# GAPDHS (Glyceraldehyde-3-phosphate dehydrogenase, testis-specific) in Homo sapiens

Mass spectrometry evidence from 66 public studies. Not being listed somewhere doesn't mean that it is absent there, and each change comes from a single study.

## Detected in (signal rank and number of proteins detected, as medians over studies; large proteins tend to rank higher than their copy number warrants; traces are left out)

* sperm | no. 9 of 2600 (9 studies, middle half 8 to 12)
* trophectoderm-like cells | no. 99 of 8600 (1 study)
* intestinal organoid monolayers (Homo sapiens with microbial community) | no. 110 of 6300 (1 study)
* head and neck squamous cell carcinoma tumor | no. 210 of 9200 (1 study)
* stool | no. 58 of 370 (1 study)
* seminal plasma | no. 88 of 780 (1 study)
* semen | no. 160 of 1300 (2 studies, 45 to 270)
* kidney stone | no. 110 of 400 (1 study)
* melanoma | no. 740 of 6100 (2 studies, 88 to 1400)
* SK-MEL-28 cells | no. 1100 of 11000 (1 study)
* NCI-H292 cells | no. 790 of 6000 (1 study)
* temporal lobe | no. 630 of 3800 (1 study)
* iPSC-derived neural stem cells (Homo sapiens with Dengue virus) | no. 400 of 1500 (1 study)
* myotubes | no. 770 of 4800 (1 study)
* Hs 578T cells | no. 830 of 5500 (1 study)
* SK-MEL-239 cells | no. 790 of 4700 (1 study)
* SiHa cells | no. 450 of 1400 (1 study)
* iPSC-derived neural stem cells | no. 480 of 1500 (1 study)
* occipital cortex | no. 770 of 3800 (1 study)
* C-33 A cells | no. 480 of 1400 (1 study)
* middle temporal gyrus | no. 780 of 3200 (1 study)
* choroid plexus organoids | no. 1100 of 6300 (1 study)
* sensorimotor cortex | no. 800 of 3200 (1 study)
* iPSC-derived neural stem cells (Homo sapiens with Zika virus) | no. 550 of 1500 (1 study)
* chorionic villi | no. 690 of 1500 (1 study)
* medulla oblongata | no. 1000 of 2900 (1 study)
* placenta | no. 970 of 2500 (1 study)
* testis | no. 1300 of 3900 (2 studies, 1200 to 1300)
* parietal cortex | no. 1200 of 3700 (1 study)
* endometrium | no. 1300 of 4000 (1 study)
* cerebellum | no. 1400 of 3600 (2 studies, 670 to 2100)
* urinary bladder | no. 990 of 1600 (1 study)
* UPMM3 cells | no. 1500 of 3200 (1 study)
* UPMM2 cells | no. 1500 of 3000 (1 study)
* colorectal tumor | no. 2900 of 10000 (1 study)
* MM.1S cells | no. 2400 of 6200 (2 studies, 2100 to 2600)
* adrenal gland | no. 1800 of 3600 (1 study)
* T cells | no. 2000 of 4400 (1 study)
* 451Lu cells | no. 2000 of 4000 (1 study)
* Burkitt lymphoma tumor | no. 2400 of 4900 (1 study)
* intermediate monocytes | no. 2300 of 4100 (1 study)
* bronchial epithelial cells | no. 2500 of 3700 (1 study)
* HCT116 cells | no. 4400 of 11000 (1 study)
* K029A cells | no. 3700 of 6600 (1 study)
* kidney tubular epithelial cells | no. 4600 of 9200 (1 study)
* anterior lens capsule | no. 3700 of 5500 (1 study)
* interventricular septum | no. 3700 of 5400 (1 study)
* articular chondrocytes | no. 4400 of 7200 (1 study)
* LS180 cells | no. 5800 of 11000 (1 study)
* SK-MEL-2 cells | no. 5000 of 8000 (1 study)
* WM239A cells | no. 4900 of 7200 (1 study)
* hippocampal graft (Homo sapiens with Mus musculus) | no. 5300 of 7600 (1 study)
* MDA-MB-468 cells | no. 6600 of 11000 (1 study)
* 1321N1 cells | no. 6900 of 11000 (1 study)

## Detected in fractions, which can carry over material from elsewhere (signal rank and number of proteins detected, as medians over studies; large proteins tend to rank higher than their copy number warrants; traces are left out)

* brain microvascular endothelial cells, extracellular vesicles (Homo sapiens with Escherichia coli) | no. 150 of 1200 (1 study)
* NCCIT cells, membranes | no. 270 of 3400 (1 study)
* lung, extracellular vesicles | no. 290 of 1800 (1 study)
* middle frontal gyrus, membranes | no. 330 of 1700 (1 study)
* angular gyrus, sarkosyl-insoluble fraction | no. 620 of 4000 (1 study)
* metastatic melanoma tissue, extracellular vesicles | no. 1500 of 6000 (1 study)

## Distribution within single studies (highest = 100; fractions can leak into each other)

* SH-4 cells 100, RPMI-7951 cells 30, G-361 cells 16, SK-MEL-1 cells 6

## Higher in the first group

* primary B cells isolated from human peripheral blood and cultured | EBV infection (7 days) vs uninfected | 1.3x (n=3)
* primary B cells isolated from human peripheral blood and cultured | EBV infection (14 days) vs uninfected | 1.5x (n=3)
* primary B cells isolated from human peripheral blood and cultured | EBV infection (28 days) vs uninfected | 1.6x (n=3)
* human HCC827 lung adenocarcinoma cells | gefitinib-resistant HCC827/GR vs parental HCC827 | 2.7x (n=3)
* human Ff-I01 iPSCs differentiated into hepatocyte-like cells in 2D culture | day 9 of differentiation vs day 0 iPSCs | 3.9x (n=3)
* human Ff-I01 iPSCs differentiated into hepatocyte-like cells in 2D culture | day 11 of differentiation vs day 0 iPSCs | 2.8x (n=3)
* human Ff-I01 iPSCs differentiated into hepatocyte-like cells in 2D culture | day 13 of differentiation vs day 0 iPSCs | 2.1x (n=3)
* human MM.1S multiple myeloma cells | E14 (1 µM, 18 h) vs DMSO | 1.6x (n=4)
* formalin-fixed paraffin-embedded testis biopsies from men with azoospermia | Sertoli cell only syndrome vs obstructive azoospermia with normal spermatogenesis | 1.8x (n=9)
* human U1 promonocytic cells latently infected with HIV-1 | DON vs untreated | 1.4x (n=3)

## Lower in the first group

* cultured human cells | STM METTL3 inhibitor vs DMSO | 1.3x (n=4)
* human induced pluripotent stem cells 201B7 vs human dermal fibroblasts HDF1388 in culture | iPSC 201B7 vs parental dermal fibroblasts | quantified only in Fibroblasts (n=3)
* human K029A melanoma cells | chronic BRAF-inhibitor resistant vs parental, both DMSO-treated | 1.6x (n=3)
* human MCF-7 breast cancer cells FACS-sorted from 3D spheroids | co-culture with neural progenitor cells vs spheroids alone | 2.1x (n=4)
* human MHH-ES-1 Ewing sarcoma cells with doxycycline-inducible EWSR1-FLI1 shRNA | doxycycline-induced EWSR1-FLI1 knockdown vs untreated | 1.5x (n=3)
* in vitro stimulated primary human T cells | chronic vs acute stimulation at day 6 | 1.8x (n=3)
* human U251 glioblastoma cells under continuous temozolomide treatment | temozolomide for 6 days vs untreated | 1.7x (n=5)
* human U937 promonocytic cells | prostratin vs untreated | 1.4x (n=3)

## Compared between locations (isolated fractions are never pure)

* Homo sapiens | cultured fibroblasts vs cultured keratinocytes | quantified only in keratinocytes (n=5)
* laser-microdissected formalin-fixed paraffin-embedded lung sections from people with idiopathic pulmonary fibrosis | blood vessels vs alveoli | 2.3x higher (n=3)